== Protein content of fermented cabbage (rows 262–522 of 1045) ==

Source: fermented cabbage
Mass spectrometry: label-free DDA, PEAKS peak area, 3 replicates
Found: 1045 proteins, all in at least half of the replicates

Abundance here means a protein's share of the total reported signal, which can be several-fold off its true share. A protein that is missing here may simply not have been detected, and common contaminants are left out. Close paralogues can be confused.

A0A0D3CSU3 (5-oxoprolinase): 0.069%; A0A0D3BDI6 (Xyloglucan endotransglucosylase/hydrolase): 0.068%; A0A0D3B0D3 (40S ribosomal protein S15): 0.068%; A0A0D3A4N8 (Tubulin beta chain): 0.068%; A0A0D3CAM9 (40S ribosomal protein S12): 0.068%; A0A0D3CH47 (Proteasome subunit beta): 0.068%; A0A0D3B267 (5-methyltetrahydropteroyltriglutamate--homocysteine S-methyltransferase): 0.067%; A0A0D3C3S7 (Beta-galactosidase): 0.066%; A0A0D3E2V2 (methylmalonate-semialdehyde dehydrogenase (CoA acylating)): 0.066%; A0A0D3DSG6 (Proteasome subunit alpha type): 0.064%.
A0A0D3DPU9 (Uncharacterized protein): 0.064%; A0A0D3BMV8 (phosphoenolpyruvate carboxylase): 0.064%; A0A0D3CPJ6 (Enoyl reductase (ER) domain-containing protein): 0.064%; A0A0D3D9B4 (Uncharacterized protein): 0.064%; A0A0D3ARQ6 (3-deoxy-8-phosphooctulonate synthase): 0.063%; A0A0D3E4P7 (STI1 domain-containing protein): 0.062%; A0A0D2ZT06 (UBC core domain-containing protein): 0.061%; A0A0D3DM48 (Importin subunit alpha): 0.061%; A0A0D3E211 (adenylate kinase): 0.061%; A0A0D3AQY6 (Uncharacterized protein): 0.061%.
A0A0D3DR09 (phosphoglucomutase (alpha-D-glucose-1 6-bisphosphate-dependent)): 0.06%; A0A0D3AL95 (AAA+ ATPase domain-containing protein): 0.06%; A0A0D3BTT6 (phosphopyruvate hydratase): 0.059%; A0A0D3AIU4 (quinol--cytochrome-c reductase): 0.059%; A0A0D3CR91 (3-deoxy-manno-octulosonate cytidylyltransferase): 0.059%; A0A0D3BE26 (Uncharacterized protein): 0.058%; A0A0D3C8W1 (Uncharacterized protein): 0.058%; A0A0D3CUP7 (Importin N-terminal domain-containing protein): 0.058%; A0A0D3CL44 (thioredoxin-dependent peroxiredoxin): 0.058%; A0A0D3D7M0 (Protein disulfide-isomerase): 0.057%.
A0A0D3B6E0 (14-3-3 domain-containing protein): 0.057%; A0A0D3B2I9 (Histone H2A): 0.057%; A0A0D3C6V7 (CCR4-Not complex component Not1 C-terminal domain-containing protein): 0.057%; A0A0D3B9D8 (UDP-arabinopyranose mutase): 0.057%; A0A0D3BPM1 (Cysteine synthase): 0.057%; A0A0D3B9L3 (40S ribosomal protein S16): 0.057%; A0A0D3CG19 (formate--tetrahydrofolate ligase): 0.056%; A0A0D3CSI8 (Proteasome alpha-type subunits domain-containing protein): 0.056%; A0A0D3D4C8 (Enoyl-[acyl-carrier-protein] reductase (NADH)): 0.056%; A0A0D3C8P5 (Calreticulin): 0.056%.
A0A0D3BD05 (Uncharacterized protein): 0.055%; A0A0D3B746 (protein disulfide-isomerase): 0.054%; A0A0D3AY80 (Ribonuclease): 0.054%; A0A0D3BLF4 (D-3-phosphoglycerate dehydrogenase): 0.054%; A0A0D3EDK6 (5-methyltetrahydropteroyltriglutamate--homocysteine S-methyltransferase): 0.054%; A0A0D3EC68 (Xylose isomerase): 0.053%; A0A0D3A3R8 (Prohibitin): 0.053%; A0A0D3AP03 (Galactose mutarotase N-terminal barrel domain-containing protein): 0.051%; A0A0D3C8E0 (L-ascorbate peroxidase): 0.051%; A0A0D3ATN4 (AAA+ ATPase domain-containing protein): 0.051%.
A0A0D3C0I3 (6-phosphogluconate dehydrogenase decarboxylating): 0.051%; A0A0D3BNK6 (protein disulfide-isomerase): 0.051%; A0A0D3DC46 (Protein arginine methyltransferase NDUFAF7, mitochondrial): 0.05%; A0A0D3B0Y3 (Cytochrome b-c1 complex subunit Rieske mitochondrial): 0.05%; A0A0D3AG28 (Mitochondrial processing peptidase beta subunit): 0.05%; A0A0D3CNU8 (Cysteine protease): 0.05%; A0A0D3D0I8 (phosphopyruvate hydratase): 0.049%; A0A0D3D5W4 (glycine--tRNA ligase): 0.049%; A0A0D3CFI5 (Uncharacterized protein): 0.049%; A0A0D3D548 (dihydroxy-acid dehydratase): 0.048%.
A0A0D3D4E9 (Aconitate hydratase): 0.048%; A0A0D3DEC3 (IBB domain-containing protein): 0.048%; A0A0D3DNM6 (ATP citrate synthase): 0.048%; CTRG_04728 (Heat shock protein 70 2) from Candida tropicalis: 0.048%; A0A0D3DH50 (glucan endo-1 3-beta-D-glucosidase): 0.046%; A0A0D3B114 (Alpha-mannosidase): 0.046%; A0A0D3E058 (Elongation factor Tu): 0.045%; A0A0D3AZJ1 (Isocitrate dehydrogenase): 0.045%; A0A0D3B4L2 (ATP synthase subunit gamma): 0.045%; A0A0D2ZTM8 (NADH-quinone oxidoreductase subunit D domain-containing protein): 0.045%.
A0A0D3CVS9 (Phosphoglycerate kinase): 0.045%; A0A0D3EDZ4 (Mitochondrial dicarboxylate/tricarboxylate transporter DTC): 0.045%; A0A0D3CFZ3 (Myosin motor domain-containing protein): 0.045%; A0A0D3A0V7 (V-type proton ATPase subunit a): 0.044%; A0A0D3B5V5 (60S ribosomal protein L35): 0.044%; A0A0D3DR38 (Aldehyde dehydrogenase domain-containing protein): 0.044%; A0A0D3E769 (Uncharacterized protein): 0.044%; A0A0D3ALE8 (xylose isomerase): 0.044%; A0A0D3AMF4 (Cytochrome b5 heme-binding domain-containing protein): 0.043%; A0A0D3BCA5 (Myosin motor domain-containing protein): 0.043%.
A0A0D3D1P2 (UBC core domain-containing protein): 0.043%; A0A0D3E6B9 (S-(hydroxymethyl)glutathione dehydrogenase): 0.043%; A0A0D3AX95 (serine--tRNA ligase): 0.043%; A0A0D3A585 (STI1 domain-containing protein): 0.042%, detected in 2 of 3; A0A0D3BDH4 (aconitate hydratase): 0.042%, detected in 2 of 3; A0A0D3C703 (Pyruvate dehydrogenase E1 component subunit alpha): 0.042%; A0A0D3CKF2 (RNA helicase): 0.042%; A0A0D3DN32 (Aconitate hydratase): 0.041%; A0A0D3E1P7 (40S ribosomal protein S19): 0.041%; A0A0D3B2P6 (UDP-glucuronate decarboxylase): 0.041%.
A0A0D3AEK1 (Superoxide dismutase): 0.041%; A0A0D3DMS3 (Protein kinase domain-containing protein): 0.041%; A0A0D3A6W8 (UspA domain-containing protein): 0.041%; A0A0D3DFF1 (adenine phosphoribosyltransferase): 0.041%; A0A0D3AU06 (UDP-N-acetylglucosamine pyrophosphorylase): 0.04%; A0A0D3DXW2 (Aminomethyltransferase): 0.04%; A0A0D3DJE7 (NAD-dependent epimerase/dehydratase domain-containing protein): 0.04%; A0A0D3E991 (Beta-adaptin-like protein): 0.04%; A0A0D3BFN8 (Tubulin beta chain): 0.04%, detected in 2 of 3; A0A0D3DTM0 (Alpha-galactosidase): 0.04%.
A0A0D3DW97 (Triosephosphate isomerase): 0.039%; A0A0D3D587 (Peptidase C1A papain C-terminal domain-containing protein): 0.039%; A0A0D3BHB8 (Isovaleryl-CoA dehydrogenase mitochondrial): 0.039%; A0A0D3C3S3 (26S proteasome non-ATPase regulatory subunit 1 homolog): 0.039%; A0A0D3BG01 (Calnexin homolog): 0.039%; A0A0D3C8C7 (11S globulin): 0.039%; A0A0D3E7V5 (Histidine kinase/HSP90-like ATPase domain-containing protein): 0.039%; A0A0D3DYL7 (Proliferating cell nuclear antigen): 0.039%; A0A0D3BD94 (peptidylprolyl isomerase): 0.039%; A0A0D3A7E4 (Uncharacterized protein): 0.038%.
A0A0D3E7X6 (Protein phosphatase 2A structural subunit): 0.038%; A0A0D3BK59 (Phosphoserine aminotransferase): 0.038%; A0A0D3DSB6 (Peptidase M24 domain-containing protein): 0.038%; A0A0D3A6Q3 (glutamate--tRNA ligase): 0.038%; A0A0D3DJR1 (Uncharacterized protein): 0.038%; A0A0D3BRQ7 (Ubiquitin-like domain-containing protein): 0.038%; A0A0D3CPP7 (FAD-binding PCMH-type domain-containing protein): 0.038%; A0A0D3E753 (oxoglutarate dehydrogenase (succinyl-transferring)): 0.038%; A0A0D3E2U8 (Malic enzyme): 0.037%; A0A0D3A9V8 (Calreticulin): 0.037%.
A0A0D3BPJ8 (60S ribosomal protein L38): 0.037%; CTRG_01833 (Elongation factor 1-alpha) from Candida tropicalis: 0.037%; A0A0D3CQS8 (Proteasome subunit alpha type): 0.036%; A0A0D3AK05 (Tubulin alpha chain): 0.036%; A0A0D3DWD9 (NAD-dependent epimerase/dehydratase domain-containing protein): 0.036%; A0A0D3D1J9 (14-3-3 domain-containing protein): 0.036%, detected in 2 of 3; A0A0D3BJ03 (Pyruvate dehydrogenase E1 component subunit beta): 0.036%; A0A0D3BZW5 (RNA helicase): 0.036%; A0A0D3D1V1 (Phosphoglycerate kinase): 0.036%; A0A0D3ACH8 (Ribosomal protein eL8/eL30/eS12/Gadd45 domain-containing protein): 0.035%.
A0A0D3BQ70 (Phosphomannomutase): 0.035%; A0A0D3C399 (Aspartate aminotransferase): 0.034%; A0A0D3E7C2 (Uncharacterized protein): 0.034%; A0A0D3BIE1 (50S ribosomal protein L22 chloroplastic): 0.034%; A0A0D3C9H2 (proteasome endopeptidase complex): 0.034%; A0A0D3A8A4 (Peptidase M24 domain-containing protein): 0.034%; 11271773 (NADH:ubiquinone oxidoreductase 30kDa subunit domain-containing protein): 0.034%; CTRG_02898 (Glycerol-3-phosphate dehydrogenase) from Candida tropicalis: 0.034%; A0A0D3CRQ1 (Annexin): 0.034%, detected in 2 of 3; A0A0D3ANI9 (Midasin): 0.034%, detected in 2 of 3.
A0A0D3BUR1 (Cysteine protease): 0.033%; A0A0D3CP20 (Dihydrolipoyl dehydrogenase): 0.033%; A0A0D3CWI0 (ornithine carbamoyltransferase): 0.033%; A0A0D3BD02 (Glutathione reductase): 0.033%; A0A0D3A3L5 (aspartate--tRNA ligase): 0.033%; A0A0D3AVQ4 (Band 7 domain-containing protein): 0.033%; A0A0D3DUP5 (transketolase): 0.033%; A0A0D3E1Y5 (Glutaredoxin domain-containing protein): 0.032%; A0A0D3BXP3 (Delta-1-pyrroline-5-carboxylate synthase): 0.032%; A0A0D2ZRE3 (GDP-L-fucose synthase): 0.032%.
A0A0D3DR39 (PABS domain-containing protein): 0.032%; A0A0D3AM04 (Ubiquitin-like domain-containing protein): 0.032%; A0A0D3A1W3 (Peptidyl-prolyl cis-trans isomerase): 0.032%; A0A0D3BTT7 (Tubulin beta chain): 0.032%; A0A0D2ZS68 (Aspartate aminotransferase): 0.032%; PFK (ATP-dependent 6-phosphofructokinase): 0.032%; A0A0D3ECQ3 (UBC core domain-containing protein): 0.032%; A0A0D3D6I1 (Glucose-6-phosphate 1-dehydrogenase): 0.032%, detected in 2 of 3; A0A0D3D3T1 (Coatomer subunit gamma): 0.032%; A0A0D3DSG9 (Fe2OG dioxygenase domain-containing protein): 0.031%.
A0A0D3DNR9 (phosphoglycerate mutase (2 3-diphosphoglycerate-independent)): 0.031%; A0A0D2ZQX2 (EF-hand domain-containing protein): 0.031%; A0A0D3AIJ6 (RNA helicase): 0.031%; A0A0D3AIB3 (Malate dehydrogenase): 0.031%; A0A0D3CK18 (phosphoenolpyruvate carboxylase): 0.031%; A0A0D3BZF8 (NADH dehydrogenase [ubiquinone] iron-sulfur protein 1 mitochondrial): 0.031%; A0A0D3DAG3 (Ribulose bisphosphate carboxylase large chain): 0.03%; A0A0D3A271 (Costars domain-containing protein): 0.03%; A0A0D2ZR68 (Tonoplast intrinsic protein): 0.03%; A0A0D3ED69 (Protein disulfide-isomerase): 0.03%, detected in 2 of 3.
A0A0D3DUK1 (60S ribosomal protein L37a): 0.03%; A0A0D3DRH6 (Cytochrome b5 heme-binding domain-containing protein): 0.03%; A0A0D3B530 (Sucrose-phosphatase): 0.03%; A0A0D3AW97 (Chlorophyll a-b binding protein chloroplastic): 0.03%, detected in 2 of 3; dnaK (Chaperone protein DnaK) from Levilactobacillus brevis: 0.03%; A0A0D3AXL5 (AB hydrolase-1 domain-containing protein): 0.03%; A0A0D3DZ24 (protein-synthesizing GTPase): 0.03%; A0A0D3E1K3 (MPN domain-containing protein): 0.03%; A0A0D3BG66 (Mitochondrial phosphate transporter): 0.03%; A0A0D3DMW9 (Histone-glutamine methyltransferase): 0.029%.
A0A0D3DNJ4 (Uncharacterized protein): 0.029%; A0A0D3BYH5 (UBC core domain-containing protein): 0.029%; A0A0D3D2G7 (Phosphotransferase): 0.029%; A0A0D3B0R0 (CN hydrolase domain-containing protein): 0.029%; A0A0D3B0E9 (PCI domain-containing protein): 0.029%; A0A0D3B727 (Ubiquitin-like domain-containing protein): 0.029%; CTRG_04721 (Small ribosomal subunit protein bS18m) from Candida tropicalis: 0.029%; A0A0D3C1X4 (Eukaryotic translation initiation factor 3 subunit B): 0.029%; A0A0D3CVB0 (proline--tRNA ligase): 0.028%; A0A0D3DHR7 (L-ascorbate peroxidase): 0.028%.
A0A0D3E3Z1 (Succinate--CoA ligase): 0.028%; A0A0D3A2Q4 (Aspartate aminotransferase): 0.028%; A0A0D3CPS1 (formate--tetrahydrofolate ligase): 0.027%; A0A0D3AC56 (T-complex protein 1 subunit alpha): 0.027%; A0A0D3A239 (Polyadenylate-binding protein): 0.027%; A0A0D3D106 (PCI domain-containing protein): 0.027%; A0A0D3B420 (Clp R domain-containing protein): 0.027%; A0A0D3DYI9 (11S globulin): 0.027%; A0A0D3CRX1 (Alliinase C-terminal domain-containing protein): 0.026%; A0A0D3BJQ8 (Uncharacterized protein): 0.026%.
A0A0D3BAL2 (assimilatory sulfite reductase (ferredoxin)): 0.026%; A0A0D3ACP6 (thioglucosidase): 0.026%; A0A0D3DW57 (RRM domain-containing protein): 0.026%; A0A0D3AJJ5 (phosphoglucomutase (alpha-D-glucose-1 6-bisphosphate-dependent)): 0.026%; A0A0D3BW33 (Protein kinase domain-containing protein): 0.026%; A0A0D3E3C7 (Serine carboxypeptidase S28 family protein): 0.025%; A0A0D3DZW9 (S-adenosylmethionine synthase): 0.025%; A0A0D3CWL3 (Nucleotidyl transferase domain-containing protein): 0.025%; A0A0D3BIK4 (GRAM domain-containing protein): 0.025%; A0A0D3BRS7 (RecA family profile 1 domain-containing protein): 0.024%.
A0A0D3B6A3 (HP domain-containing protein): 0.024%; A0A0D3ANB9 (Glutamine synthetase): 0.024%; A0A0D3BBW7 (Glutamine synthetase): 0.024%; A0A0D3AIY2 (Mitochondrial phosphate transporter): 0.024%; A0A0D3BLH8 (methylcrotonoyl-CoA carboxylase): 0.024%, detected in 2 of 3; A0A0D3CL75 (Eukaryotic translation initiation factor 3 subunit G): 0.024%; A0A0D3DKD9 (Inner membrane localized protein): 0.024%; A0A0D3C5V4 (phosphoenolpyruvate carboxylase): 0.024%; A0A0D3E134 (serine--tRNA ligase): 0.024%; A0A0D3AYE9 (Plasma membrane ATPase): 0.024%.
A0A0D3AHE4 (pyruvate decarboxylase): 0.023%; A0A0D3C127 (Ras-related protein Rab7): 0.023%; A0A0D3C5G6 (Expansin): 0.023%; A0A0D3DWU0 (RRM domain-containing protein): 0.023%; A0A0D3DFX0 (Glucose-6-phosphate isomerase): 0.022%; A0A0D3DZT6 (ATOZI1): 0.022%; A0A0D3E7Z9 (DNA damage-binding protein 1): 0.022%; A0A0D3BUT1 (Thioredoxin domain-containing protein): 0.022%, detected in 2 of 3; A0A0D3A8X7 (beta-glucosidase): 0.022%; A0A0D3DH53 (DNA topoisomerase): 0.022%.
A0A0D3B0G3 (3-hydroxyacyl-[acyl-carrier-protein] dehydratase): 0.021%; A0A0D3AYF0 (Band 7 domain-containing protein): 0.021%; A0A0D3E188 (UMP-CMP kinase): 0.021%; A0A0D3B7R1 (Aspartyl aminopeptidase): 0.021%; A0A0D3ATS4 (Large ribosomal subunit protein uL6 alpha-beta domain-containing protein): 0.021%; A0A0D3A9W3 (Proteasome subunit beta): 0.021%; A0A0D3EFB2 (Clp R domain-containing protein): 0.021%; A0A0D3DQJ2 (PCI domain-containing protein): 0.021%; A0A0D3BNY6 (tRNA-binding domain-containing protein): 0.021%; A0A0D3BAT8 (Lysine--tRNA ligase): 0.021%.
A0A0D3CRS4 (Dihydrolipoamide acetyltransferase component of pyruvate dehydrogenase complex): 0.02%; A0A0D3D1W3 (Nudix hydrolase domain-containing protein): 0.02%; A0A0D3CC68 (DNA-(apurinic or apyrimidinic site) lyase): 0.02%; A0A0D3DWD2 (J domain-containing protein): 0.02%; A0A0D3AXI4 (UMP-CMP kinase): 0.02%; A0A0D3B0C0 (Pyruvate kinase): 0.02%; A0A0D3BQC4 (Translation elongation factor EF1B beta/delta subunit guanine nucleotide exchange domain-containing protein): 0.02%; A0A0D3CLB6 (Superoxide dismutase): 0.02%, detected in 2 of 3; A0A0D3A154 (Uncharacterized protein): 0.019%; A0A0D3BZG9 (Glutamine synthetase): 0.019%.
A0A0D3AIM6 (GRAM domain-containing protein): 0.019%; A0A0D3BLU5 (Serine hydroxymethyltransferase): 0.019%; A0A0D3CYR6 (Uncharacterized protein): 0.019%; A0A0D3DC54 (Sucrose synthase): 0.019%; A0A0D3DNL1 (Importin subunit alpha): 0.019%; A0A0D2ZQD4 (UDP-glucose 6-dehydrogenase): 0.019%; A0A0D3DTG6 (LIM zinc-binding domain-containing protein): 0.019%; A0A0D3BR07 (acetyl-CoA carboxytransferase): 0.019%; A0A0D3D5G0 (Terpene cyclase/mutase family member): 0.019%; A0A0D3EET1 (2-hydroxyacyl-CoA lyase): 0.019%.
A0A0D3ECX7 (ADF-H domain-containing protein): 0.019%.